Homo sapiens SPIN4, Spindlin-4 [Q56A73]

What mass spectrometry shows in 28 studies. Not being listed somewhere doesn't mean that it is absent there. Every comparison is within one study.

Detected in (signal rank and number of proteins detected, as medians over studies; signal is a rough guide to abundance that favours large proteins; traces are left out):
  2-cell embryo; #3000 of 6100 (1 study)
  MDA-MB-468 cells; #3600 of 7400 (2 studies, 2800 to 4400)
  OPM-2 cells; #4800 of 8100 (1 study)
  LP-1 cells; #5600 of 8100 (1 study)
  embryoid bodies; #6100 of 8900 (1 study)
  embryonic stem cells; #6100 of 8900 (1 study)
  prostate cancer cells; #6600 of 9600 (1 study)

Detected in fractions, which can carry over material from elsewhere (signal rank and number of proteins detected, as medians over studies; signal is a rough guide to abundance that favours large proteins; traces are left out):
  U2OS cells, chromatin; #910 of 4100 (2 studies, 800 to 1000)

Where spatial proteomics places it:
  nucleus, including speckles; HCC827 cells, NCI-H322 cells
  nucleus; NCI-H2009 cells
  nucleus, including nucleolus; MCF7 cells

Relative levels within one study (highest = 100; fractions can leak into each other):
  HCC70 cells 100, LCC2 cells 58, HCC1937 cells 52, HCC1954 cells 44, down to BT-549 cells 27
  HCC1143 cells 100, SUM149PT cells 51, T47D cells 48, HCC38 cells 45, down to HCC1419 cells 25
  MDA-MB-468 cells 100, HCC1937 cells 57, MDA-MB-453 cells 44, HCC2157 cells 39, down to MDA-MB-231 cells 28
  Kasumi-10 cells 100, BE-13 cells 60, PEER cells 54, 380 cells 53, down to MN-60 cells 14

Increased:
  human A549 cells; influenza A virus infection (18 h) vs mock: 1.5-fold (n=3)
  patient-derived GNS166 glioma stem cells cultured as adherent neural stem cell cultures; 5 µM FRB44 vs untreated: 1.8-fold (n=4)
  patient-derived GNS166 glioma stem cells cultured as adherent neural stem cell cultures; 5 µM FRB56 vs untreated: 1.6-fold (n=4)
  human IMR90 lung fibroblasts; 8 uM Bortezomib (4 h) vs untreated, proliferative cells: 1.8-fold (n=4)
  human IMR90 lung fibroblasts; 8 uM Bortezomib (4 h) vs untreated, senescent cells: 1.7-fold (n=4)
  early-stage non-small cell lung cancer tumours; large cell neuroendocrine carcinoma vs adenocarcinoma: 2.9-fold (n=10)
  human MCF7 breast cancer cells; long-term estrogen-deprived (LTED) cells in their own estrogen-free medium vs parental cells in normal medium: 1.9-fold (n=3)
  human MDA-MB-468 breast cancer cells; CD44 siRNA knockdown vs control: 1.3-fold (n=3)
  human SW1222 colorectal cancer cells; hypoxia vs normoxia, both at pH 7.4: quantified only in hypoxia pH 7.4 (n=3)
  human SW1222 colorectal cancer cells; hypoxia vs normoxia, both at pH 6.4: 2.6-fold (n=3)
  human SW1222 colorectal cancer cells; acidic pH 6.4 vs pH 7.4, both in hypoxia: 2.1-fold (n=3)

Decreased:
  human A431 epidermoid carcinoma cells; gefitinib (48 h) vs untreated, both with control siRNA: 1.4-fold (n=3)
  embryoid bodies differentiated from human H9 embryonic stem cells vs human H9 embryonic stem cells; embryoid body differentiation vs undifferentiated stem cells: 2.5-fold (n=3)
  human HCC827 lung adenocarcinoma cells; gefitinib-resistant HCC827/GR vs parental HCC827: quantified only in HCC827 parental (n=3)
  human HL-60 acute myeloid leukemia cells; venetoclax-azacitidine resistant subline vs parental: 1.7-fold (n=4)
  proliferative early-passage human IMR90 lung fibroblasts; Inflachromene (5 days) vs untreated: quantified only in untreated (n=3)
  proliferative early-passage human IMR90 lung fibroblasts; DMAG-17 (3 days) vs untreated: quantified only in untreated (n=3)
  proliferative early-passage human IMR90 lung fibroblasts; serum starvation (0.01% FBS, 1 day) vs complete medium: quantified only in untreated (n=3)
  human IMR90 lung fibroblasts; replicative senescent vs proliferative cells: 1.8-fold (n=4)
  human KASUMI-2 acute lymphoblastic leukemia cells; triciribine (24 h) vs DMSO (24 h): 1.3-fold (n=4)
  human LNCaP cells; compound T (48 h) vs DMSO: 3.8-fold (n=3)
  human MCF7 breast cancer cells; tamoxifen-resistant (TAMR) cells with 4-hydroxytamoxifen vs parental cells in normal medium: 2-fold (n=3)
  human MV4-11 leukemia cells; PROTAC 5a1 plus PROTAC 43 (100 nM each, 5 h) vs DMSO: 1.5-fold (n=4)
  human PaTu-8902 pancreatic cancer cells; 500 nM brequinar (7 days) vs DMSO: 1.4-fold (n=3)
  human PaTu-8902 pancreatic cancer cells; 5 uM brequinar (7 days) vs DMSO: 2.2-fold (n=3)
  human SH-SY5Y neuroblastoma cells; differentiation for 10 days vs undifferentiated, wild type: quantified only in WT undifferentiated (n=3)